## A0A0D9SDX5 – WD repeat-containing protein 89, Chlorocebus sabaeus

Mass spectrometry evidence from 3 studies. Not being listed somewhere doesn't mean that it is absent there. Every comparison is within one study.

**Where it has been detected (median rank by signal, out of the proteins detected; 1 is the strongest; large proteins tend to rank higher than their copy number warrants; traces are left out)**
• Vero E6 cells (Chlorocebus sabaeus with Severe acute respiratory syndrome coronavirus 2) — #3400 of 5300 (2 studies, 2700 to 4200)
• Vero E6 cells — #4300 of 6100 (1 study)
• COS-7 cells — #5500 of 7900 (1 study)